Title: Polar metabolites in human cerebrospinal fluid from patients with secondary progressive multiple sclerosis before neural stem cell transplantation (positive ion mode)

Cerebrospinal fluid was collected by lumbar puncture from people with secondary progressive multiple sclerosis enrolled in a phase I trial of intracerebroventricular allogeneic human neural stem cell transplantation. This sample was taken at the start of the three-month run-in period, before any transplantation or immunosuppression. Small polar metabolites were extracted with cold methanol, acetonitrile and water and profiled by untargeted positive-mode LC-MS.

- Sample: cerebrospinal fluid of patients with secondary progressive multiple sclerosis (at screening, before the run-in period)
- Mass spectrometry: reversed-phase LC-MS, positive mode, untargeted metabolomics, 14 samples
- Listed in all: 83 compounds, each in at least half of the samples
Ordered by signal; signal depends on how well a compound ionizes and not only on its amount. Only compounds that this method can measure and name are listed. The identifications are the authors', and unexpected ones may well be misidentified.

compound,found in
Creatinine,14/14
CAR 2:0,14/14
Carnitine,14/14
Creatine,14/14
Choline,14/14
Glutamine,14/14
Leucine or Isoleucine,14/14
Valine,14/14
Tryptophan,14/14
Phenylalanine,14/14
5-Oxoproline,14/14
Tyrosine,14/14
Arginine,14/14
Serotonin,14/14
Lysine,14/14
IDP,14/14
Methionine,14/14
CAR 3:0,14/14
Maltotriose,14/14
CAR 5:0,14/14
Picolinic acid,14/14
Hypoxanthine,14/14
CAR 4:0,14/14
trans-4-Hydroxyproline,14/14
Glutamic acid,14/14
Methionine sulfoxide,14/14
Dimethylglycine,14/14
Alanine,14/14
gamma-Glutamyl-gamma-aminobutyric acid,14/14
Xanthine,14/14
Proline,14/14
Acetylcholine,14/14
gamma-Glutamylglutamine,14/14
CAR 5:0;O,14/14
"5,6-Dihydrothymine",14/14
Spermidine,14/14
Epinephrine,14/14
"5,6-Dihydrouracil",14/14
Ornithine,14/14
CAR 8:0,14/14
CAR 5:1,14/14
Sphingosine,14/14
4-Acetamidobutanoic acid,14/14
Citrulline,14/14
CAR 4:0;OH,13/14
4-Pyridoxic acid,14/14
Cytidine,14/14
Pyridoxal,14/14
Bilirubin,14/14
Allantoic acid,14/14
Inosine,14/14
N-Acetylornithine,14/14
CAR 10:1,14/14
2-Oxoglutaramic acid,14/14
CAR 6:0,14/14
CAR 10:0,14/14
Spermine,14/14
Anthranilic acid,14/14
gamma-Glutamylalanine,14/14
IMP,14/14
Nicotinamide,14/14
Asparagine,14/14
Glucosamine 1-phosphate,14/14
Guanine,14/14
2-Oxoarginine,14/14
Pantetheine,13/14
Adenosine,14/14
Glutathione,14/14
CAR 16:0,14/14
Taurine,14/14
CAR 8:1,14/14
Homocysteine,14/14
CAR 16:1,14/14
Kynurenine,14/14
CAR 12:1,13/14
CAR 18:0,12/14
Guanosine,10/14
CAR 12:0,13/14
CAR 14:0,13/14
CAR 14:1,8/14
AMP,13/14
Biliverdin,8/14
CAR 18:1,12/14

Creatinine, creatine, free carnitine and acetylcarnitine (CAR 2:0) give some of the strongest signals, alongside amino acids such as glutamine, the branched-chain amino acids and tryptophan. A ladder of short- and medium-chain acylcarnitines is detected, with long-chain species much weaker. Intensities reflect ionization efficiency as well as amount, so ranks across different compounds are only a rough guide to concentration.